bioC Malonyl-[acyl-carrier protein] O-methyltransferase in Pseudomonas aeruginosa

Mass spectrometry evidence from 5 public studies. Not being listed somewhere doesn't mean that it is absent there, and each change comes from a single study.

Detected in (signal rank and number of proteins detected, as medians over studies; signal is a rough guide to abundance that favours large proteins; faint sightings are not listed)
• cultured cells (Pseudomonas aeruginosa with Pseudomonas phage WCHPA-P1); no. 1400 of 3400 (1 study)
• cultured cells; no. 2100 of 3300 (3 studies, 1300 to 2400)
• cultured cells (Pseudomonas aeruginosa with Pseudomonas phage phiKZ); no. 2200 of 3300 (1 study)

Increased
• Pseudomonas aeruginosa UCBPP-PA14 cells in MOPS minimal medium; transition to carbon starvation (immediately after switch) vs 48 h nitrogen starvation: 2.9-fold (n=4)
• Pseudomonas aeruginosa UCBPP-PA14 cells in MOPS minimal medium; 24 h carbon starvation (after nitrogen starvation) vs 48 h nitrogen starvation: 2.5-fold (n=4)
• Pseudomonas aeruginosa UCBPP-PA14 cells in MOPS minimal medium; nutrient-replete growth vs 48 h nitrogen starvation: 7.7-fold (n=4)